Acadl (Long-chain specific acyl-CoA dehydrogenase, mitochondrial), Mus musculus [P51174] (entries 1 to 288 of 577)

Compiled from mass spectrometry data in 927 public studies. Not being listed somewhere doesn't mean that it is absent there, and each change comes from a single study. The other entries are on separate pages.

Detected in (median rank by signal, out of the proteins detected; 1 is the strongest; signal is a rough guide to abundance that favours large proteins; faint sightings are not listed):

• adipose tissue	no. 16 of 6500 (1 study)
• brown adipose tissue	no. 18 of 3800 (12 studies, middle half 13 to 23)
• left ventricle	no. 30 of 4600 (7 studies, 19 to 49)
• heart infarct border zone	no. 25 of 2900 (1 study)
• right ventricle	no. 36 of 4800 (4 studies, 24 to 53)
• right atrium	no. 40 of 5500 (2 studies, 34 to 45)
• left atrium	no. 40 of 5300 (2 studies, 35 to 45)
• cardiomyocytes	no. 23 of 1600 (4 studies, 13 to 84)
• heart	no. 41 of 3300 (40 studies, middle half 30 to 63)
• kidney (Mus musculus with Mouse kidney parvovirus)	no. 36 of 2100 (1 study)
• heart left ventricle	no. 41 of 2200 (7 studies, 24 to 120)
• gonadal white adipocytes	no. 100 of 7600 (1 study)
• intestinal epithelial cells	no. 100 of 7300 (1 study)
• type II pneumocytes	no. 53 of 1600 (1 study)
• thoracic aorta	no. 92 of 4400 (2 studies, 40 to 140)
• reprogrammed hepatocytes	no. 86 of 3800 (1 study)
• diaphragm	no. 110 of 6100 (1 study)
• subcutaneous adipose tissue	no. 120 of 6200 (2 studies, 49 to 190)
• soleus muscle	no. 81 of 2700 (9 studies, middle half 59 to 100)
• submandibular gland	no. 98 of 3900 (1 study)
• kidney	no. 110 of 4600 (28 studies, middle half 76 to 160)
• MutuDC cells	no. 130 of 6400 (1 study)
• brain endothelial cells	no. 100 of 3100 (7 studies, 65 to 140)
• muscle-tendon junction	no. 120 of 3400 (1 study)
• epididymal white adipose tissue	no. 140 of 4800 (5 studies, 72 to 350)
• neural stem cells	no. 130 of 4000 (3 studies, 100 to 2900)
• marginal zone B cells	no. 150 of 4900 (1 study)
• splenic marginal zone B cells	no. 150 of 4900 (1 study)
• hepatoma cells	no. 210 of 8600 (1 study)
• extensor digitorum longus muscle	no. 130 of 3400 (2 studies, 100 to 160)
• colon epithelium (Mus musculus with Citrobacter rodentium)	no. 180 of 6300 (1 study)
• colon epithelial cells	no. 150 of 4700 (5 studies, 80 to 910)
• muscle	no. 140 of 3500 (3 studies, 110 to 160)
• γδT17 cells	no. 180 of 6100 (1 study)
• rectus femoris muscle	no. 120 of 2700 (1 study)
• skeletal muscle	no. 130 of 3000 (18 studies, middle half 100 to 180)
• quadriceps muscle	no. 140 of 3100 (3 studies, 130 to 170)
• visceral adipose tissue	no. 200 of 6300 (2 studies, 64 to 330)
• kidney tubules	no. 200 of 6100 (2 studies, 180 to 210)
• tibialis anterior muscle	no. 110 of 1900 (4 studies, 110 to 130)
• ovary	no. 220 of 6900 (2 studies, 180 to 250)
• gastrocnemius muscle	no. 130 of 2300 (8 studies, middle half 100 to 170)
• stomach	no. 240 of 7700 (3 studies, 190 to 250)
• liver	no. 180 of 4400 (98 studies, middle half 130 to 230)
• subcutaneous white adipose tissue	no. 210 of 6100 (3 studies, 180 to 290)
• EpH4 cells	no. 120 of 1800 (1 study)
• embryonic heart ventricle	no. 63 of 500 (1 study)
• gonadal adipose tissue	no. 230 of 6400 (1 study)
• hepatocytes	no. 170 of 3600 (6 studies, 94 to 670)
• large intestine	no. 250 of 7300 (1 study)
• splenic red pulp macrophages	no. 240 of 6400 (1 study)
• peritoneal mast cells	no. 210 of 4700 (1 study)
• mIMCD-3 cells	no. 220 of 5100 (2 studies, 170 to 260)
• hematopoietic progenitor cells	no. 250 of 6600 (1 study)
• glomeruli	no. 310 of 9700 (1 study)
• aorta	no. 170 of 2800 (6 studies, 140 to 240)
• Y1 cells	no. 180 of 3400 (1 study)
• gastric epithelial cells	no. 210 of 4400 (1 study)
• orthotopic ovarian tumor	no. 99 of 930 (1 study)
• lung	no. 240 of 5000 (21 studies, middle half 150 to 380)
• gonadal white adipose tissue	no. 110 of 1000 (1 study)
• cardiac outflow tract	no. 280 of 6200 (1 study)
• preCFU-E bone marrow progenitors	no. 240 of 4400 (1 study)
• dorsal root ganglion	no. 320 of 7900 (3 studies, 170 to 340)
• KP-1 cells	no. 220 of 3600 (1 study)
• lacrimal gland	no. 140 of 1500 (1 study)
• intestinal juice	no. 70 of 360 (1 study)
• midbrain	no. 260 of 5100 (1 study)
• liver sinusoidal endothelial cells	no. 300 of 6500 (1 study)
• primary hepatocytes	no. 260 of 4900 (2 studies, 150 to 370)
• ear dermis	no. 160 of 2000 (1 study)
• kidney cortex	no. 160 of 1700 (2 studies, 99 to 210)
• back skin dermis	no. 160 of 1900 (1 study)
• colon (Mus musculus with Citrobacter rodentium)	no. 260 of 4700 (1 study)
• triceps brachii muscle	no. 170 of 2000 (1 study)
• glomerular endothelial cells	no. 240 of 4000 (1 study)
• kidney medullary cells	no. 250 of 4200 (1 study)
• C2C12 myotubes	no. 240 of 3700 (4 studies, 98 to 390)
• mesangial cells	no. 240 of 3500 (1 study)
• peritoneal exudate cells	no. 290 of 4700 (1 study)
• heart endothelial cells	no. 120 of 820 (1 study)
• intestine	no. 330 of 6000 (4 studies, 95 to 480)
• cultured microglia	no. 360 of 7000 (1 study)
• small intestine	no. 310 of 5200 (3 studies, 140 to 740)
• distal colon	no. 330 of 6000 (1 study)
• sublingual gland	no. 270 of 3900 (1 study)
• cortical astrocytes	no. 270 of 3900 (2 studies, 180 to 360)
• glomerulus	no. 280 of 4200 (5 studies, 88 to 520)
• preMegE bone marrow progenitors	no. 290 of 4200 (1 study)
• cortical GFP-negative cells	no. 280 of 3900 (2 studies, 180 to 380)
• alveolar type 2 cells	no. 270 of 3700 (1 study)
• iKras PDAC cells	no. 330 of 5100 (1 study)
• natural killer cells	no. 320 of 4600 (1 study)
• mixed forebrain culture	no. 270 of 3300 (1 study)
• superior mesenteric artery	no. 230 of 2400 (1 study)
• peritoneal macrophages	no. 390 of 6800 (1 study)
• trachea	no. 170 of 1300 (1 study)
• proximal colon	no. 370 of 5900 (1 study)
• B cells	no. 380 of 6000 (3 studies, 330 to 710)
• spleen B cells	no. 380 of 5900 (2 studies, 340 to 410)
• lymph node fibroblastic reticular cells	no. 260 of 2800 (1 study)
• ventral tegmental area	no. 280 of 3200 (1 study)
• lung tumor	no. 350 of 5000 (2 studies, 260 to 440)
• suprachiasmatic nucleus	no. 190 of 1500 (1 study)
• primary myoblasts	no. 360 of 5000 (2 studies, 310 to 400)
• liver-recruited macrophages	no. 340 of 4600 (1 study)
• circle of Willis	no. 320 of 4000 (1 study)
• pelvis	no. 400 of 6100 (1 study)
• aortic root	no. 250 of 2400 (1 study)
• middle cerebral artery	no. 170 of 1100 (1 study)
• bone marrow-derived dendritic cells (Mus musculus with Murine coronavirus)	no. 260 of 2600 (1 study)
• J774A.1 cells	no. 400 of 5900 (1 study)
• AML12 cells	no. 330 of 4100 (3 studies, 210 to 400)
• podocytes	no. 390 of 5500 (2 studies, 280 to 500)
• spinal cord macrophages	no. 480 of 8400 (1 study)
• bone marrow inflammatory monocytes	no. 430 of 6700 (1 study)
• cecum	no. 350 of 4200 (1 study)
• small cell lung cancer cells	no. 410 of 5700 (1 study)
• C2C12 cells	no. 420 of 6100 (2 studies, 400 to 440)
• colon enterocytes	no. 210 of 1500 (1 study)
• pancreatic cancer cells	no. 460 of 7100 (1 study)
• lineage-negative bone marrow cells	no. 340 of 4000 (1 study)
• lung endothelial cells	no. 170 of 900 (1 study)
• forearm bone	no. 450 of 6400 (1 study)
• cytotoxic T cells	no. 460 of 6600 (5 studies, 380 to 610)
• kidney glomerulus	no. 540 of 8800 (1 study)
• cortical thymic epithelial cells	no. 310 of 2900 (1 study)
• skin fibroblasts	no. 430 of 5400 (1 study)
• muscle stem cells	no. 450 of 5900 (2 studies, 360 to 540)
• cortical cultures	no. 380 of 4200 (1 study)
• olfactory bulb	no. 410 of 4800 (2 studies, 320 to 500)
• Hoxb8-FL cells	no. 300 of 2600 (1 study)
• cortical cultures (Mus musculus with Human alphaherpesvirus 1)	no. 390 of 4100 (1 study)
• Hoxb8-derived macrophages	no. 440 of 5100 (2 studies, 430 to 460)
• colon absorptive progenitor cells	no. 250 of 1600 (1 study)
• back skin	no. 380 of 3600 (1 study)
• ileum	no. 390 of 3800 (2 studies, 200 to 570)
• small intestine epithelium	no. 410 of 4200 (2 studies, 310 to 500)
• thymus	no. 560 of 7800 (3 studies, 200 to 680)
• testis	no. 460 of 5200 (9 studies, middle half 420 to 570)
• colonic mucus	no. 250 of 1500 (1 study)
• abscess interface (Mus musculus with Staphylococcus aureus)	no. 300 of 2200 (1 study)
• microglia	no. 480 of 5600 (10 studies, middle half 440 to 620)
• spleen	no. 520 of 6600 (11 studies, middle half 450 to 660)
• colon	no. 380 of 3400 (11 studies, middle half 290 to 410)
• GT1-7 cells	no. 400 of 3700 (1 study)
• jejunum	no. 440 of 4500 (4 studies, 190 to 580)
• kidney abscess (Mus musculus with Staphylococcus aureus)	no. 300 of 2100 (1 study)
• calvaria	no. 450 of 4600 (1 study)
• mammary xenograft tumor (Homo sapiens with Mus musculus)	no. 600 of 8100 (1 study)
• astrocytes	no. 550 of 6800 (2 studies, 82 to 1000)
• aortic arch	no. 280 of 1700 (3 studies, 95 to 290)
• femur	no. 540 of 6200 (1 study)
• 3T3-L1 adipocytes	no. 370 of 3000 (1 study)
• pancreatic islets	no. 520 of 5700 (6 studies, 310 to 860)
• Hoxb8-derived neutrophils	no. 430 of 3900 (1 study)
• liver endothelial cells	no. 440 of 4100 (1 study)
• pulmonary artery smooth muscle cells	no. 320 of 2200 (1 study)
• activated B cells	no. 600 of 7800 (2 studies, 450 to 760)
• cerebral microvessels	no. 330 of 2300 (1 study)
• lung neutrophils	no. 440 of 4000 (2 studies, 330 to 550)
• macrophages	no. 520 of 5500 (2 studies, 340 to 700)
• fetal liver HSPCs	no. 440 of 3800 (1 study)
• LM3 cells	no. 540 of 5800 (1 study)
• dorsal root ganglion macrophages	no. 310 of 1900 (1 study)
• CD8+ T cells	no. 580 of 6500 (15 studies, middle half 480 to 790)
• blood basophils	no. 440 of 3700 (1 study)
• flexor digitorum brevis muscle	no. 300 of 1700 (1 study)
• prostate	no. 410 of 3100 (2 studies, 330 to 490)
• Hepa 1-6 cells	no. 580 of 6100 (2 studies, 480 to 680)
• skeletal muscle endothelial cells	no. 210 of 810 (1 study)
• spinal cord stem cell cultures	no. 540 of 4900 (1 study)
• forebrain	no. 520 of 4700 (2 studies, 160 to 890)
• cancer-associated fibroblasts	no. 570 of 5500 (1 study)
• bone marrow-derived dendritic cells	no. 420 of 2900 (2 studies, 250 to 590)
• immortalized bone marrow-derived macrophages	no. 520 of 4400 (5 studies, 480 to 910)
• neuroblastoma tumor	no. 720 of 8200 (2 studies, 510 to 920)
• preosteoclasts	no. 590 of 5600 (1 study)
• lymph node T cells	no. 670 of 7000 (1 study)
• small mesenteric artery	no. 260 of 1100 (1 study)
• AML cells	no. 600 of 5600 (1 study)
• cerebellum	no. 480 of 3600 (11 studies, middle half 340 to 540)
• skin	no. 420 of 2600 (4 studies, 190 to 780)
• cortico-hippocampal neurons	no. 500 of 3800 (1 study)
• hepatocellular carcinoma tumor	no. 270 of 1100 (1 study)
• carotid artery	no. 140 of 300 (1 study)
• T cells	no. 580 of 5100 (4 studies, 210 to 750)
• CD4+ T cells	no. 640 of 6100 (9 studies, middle half 420 to 700)
• hematopoietic stem cells	no. 320 of 1500 (3 studies, 200 to 480)
• spinal cord	no. 470 of 3300 (6 studies, 350 to 580)
• lung tumor-derived cells	no. 350 of 1800 (1 study)
• KPK cells	no. 500 of 3700 (1 study)
• spleen T cells	no. 480 of 3300 (1 study)
• Paneth cells (Mus musculus with Salmonella enterica)	no. 560 of 4600 (1 study)
• LLC cells	no. 610 of 5500 (1 study)
• hypothalamus	no. 530 of 3900 (9 studies, middle half 480 to 580)
• T-cell blasts	no. 540 of 4100 (1 study)
• fibroblasts	no. 670 of 6400 (2 studies, 470 to 880)
• muscle satellite cells	no. 440 of 2700 (1 study)
• Paneth cells	no. 590 of 4600 (1 study)
• colon crypt stem cells	no. 360 of 1600 (1 study)
• alveolar macrophages	no. 560 of 4000 (1 study)
• sciatic nerve	no. 720 of 6400 (5 studies, 370 to 880)
• blastocyst	no. 580 of 4200 (5 studies, 350 to 660)
• RIL-175 cells	no. 390 of 1900 (1 study)
• B16 cells	no. 690 of 5600 (1 study)
• lung fibroblasts	no. 780 of 7100 (1 study)
• intestinal organoids	no. 630 of 4600 (3 studies, 440 to 920)
• bone marrow-derived macrophages	no. 560 of 3600 (13 studies, middle half 290 to 600)
• brainstem	no. 540 of 3300 (1 study)
• bone marrow pro/pre-B cells	no. 610 of 4200 (1 study)
• corpus callosum	no. 670 of 5100 (2 studies, 660 to 680)
• spinal cord neural stem cells	no. 690 of 5400 (1 study)
• lung adenocarcinoma cells	no. 700 of 5500 (1 study)
• pancreatic cancer organoids	no. 680 of 5100 (1 study)
• skeletal muscle fibers	no. 360 of 1500 (3 studies, 32 to 390)
• osteoclasts	no. 560 of 3400 (1 study)
• monocytic MDSCs	no. 410 of 1900 (1 study)
• activated splenocytes	no. 680 of 5000 (1 study)
• MEF cells	no. 690 of 5100 (1 study)
• tenocytes	no. 760 of 6200 (1 study)
• NIH-3T3 cells	no. 630 of 4300 (9 studies, middle half 570 to 700)
• naive CD8+ T cells	no. 680 of 4700 (2 studies, 610 to 740)
• brain	no. 650 of 4400 (45 studies, middle half 560 to 840)
• blood progenitor cells	no. 900 of 8300 (1 study)
• thalamus	no. 720 of 5200 (2 studies, 550 to 880)
• cardiac endothelial cells	no. 460 of 2100 (1 study)
• bone marrow monocytes	no. 640 of 4100 (1 study)
• bone marrow	no. 520 of 2600 (5 studies, 210 to 630)
• C2C12 myoblasts	no. 420 of 1700 (1 study)
• immortalized macrophages	no. 600 of 3400 (2 studies, 290 to 900)
• paw skin	no. 850 of 6900 (2 studies, 720 to 970)
• posterior presomitic mesoderm	no. 870 of 7400 (1 study)
• pancreas	no. 710 of 4800 (4 studies, 250 to 1100)
• sperm	no. 670 of 4200 (3 studies, 670 to 1100)
• B16-F10 cells	no. 890 of 7400 (1 study)
• bronchoalveolar lavage fluid	no. 450 of 1900 (2 studies, 300 to 600)
• colon secretory progenitor cells	no. 350 of 1100 (1 study)
• RAW264.7 cells	no. 730 of 4900 (5 studies, 560 to 940)
• BV-2 cells	no. 820 of 6000 (5 studies, 480 to 1300)
• N9 microglia	no. 840 of 6300 (1 study)
• hippocampus	no. 680 of 4100 (46 studies, middle half 600 to 820)
• cerebral cortex	no. 720 of 4500 (15 studies, middle half 560 to 940)
• ventral mesencephalon	no. 410 of 1500 (1 study)
• NCU10K cells	no. 650 of 3600 (1 study)
• Hoxb8 progenitor cells	no. 760 of 4800 (1 study)
• ML-1 cells	no. 920 of 7000 (1 study)
• tendon	no. 600 of 3000 (2 studies, 230 to 980)
• embryonic fibroblasts	no. 790 of 5000 (25 studies, middle half 630 to 980)
• hippocampal slice culture	no. 470 of 1800 (1 study)
• MIN6 cells	no. 850 of 5600 (2 studies, 350 to 1400)
• Th2 cells	no. 960 of 7200 (2 studies, 480 to 1400)
• hippocampal neurons	no. 980 of 7300 (2 studies, 740 to 1200)
• leukemia stem cells	no. 890 of 6100 (2 studies, 350 to 1400)
• frontal cortex	no. 750 of 4200 (3 studies, 520 to 1100)
• intestinal dendritic cells	no. 280 of 580 (1 study)
• mast cells	no. 950 of 6600 (1 study)
• bone marrow-derived macrophages (Mus musculus with Mycobacterium avium)	no. 540 of 2100 (1 study)
• feces (microbial community with Mus musculus)	no. 270 of 530 (2 studies, 210 to 330)
• bone marrow neutrophils	no. 730 of 3700 (4 studies, 180 to 870)
• calvarial osteoblasts	no. 830 of 4800 (1 study)
• activated T cells	no. 570 of 2300 (1 study)
• cecal submucosal edema	no. 550 of 2100 (1 study)
• pre-B cells	no. 670 of 3000 (2 studies, 440 to 900)
• forepaw	no. 730 of 3500 (1 study)
• cortex	no. 720 of 3400 (4 studies, 470 to 1300)
• striatum	no. 880 of 4900 (10 studies, middle half 690 to 1200)
• TtT/GF cells	no. 570 of 2000 (1 study)
• nucleus pulposus	no. 840 of 4300 (1 study)
• mini-oocytes	no. 1000 of 6000 (1 study)
• anterior presomitic mesoderm	no. 1100 of 7500 (1 study)
• medial forebrain bundle	no. 510 of 1500 (1 study)
• BMA3.1A7 cells	no. 1000 of 5500 (1 study)
• spermatogonia	no. 1100 of 5900 (2 studies, 990 to 1100)
• splenic CD4+ T cells	no. 560 of 1700 (1 study)
• pericytes	no. 970 of 5000 (1 study)
• urine	no. 620 of 2000 (1 study)
• spermatocytes	no. 1200 of 7000 (1 study)
• pancreatic epithelial cells	no. 1000 of 5400 (1 study)
• prefrontal cortex	no. 1000 of 5600 (4 studies, 730 to 1200)
• bEnd.3 cells	no. 1000 of 5300 (2 studies, 740 to 1300)
• synovial fluid cells	no. 790 of 3100 (1 study)
• blood myeloid cells	no. 1100 of 6000 (1 study)
• cochlea	no. 520 of 1300 (1 study)
• Ba/F3 cells	no. 1000 of 4900 (3 studies, 800 to 1100)
• cornea (Mus musculus with Homo sapiens)	no. 420 of 830 (1 study)
• forebrain excitatory neurons	no. 1000 of 4700 (1 study)
• Neuro-2a cells	no. 1100 of 5200 (4 studies, 570 to 1500)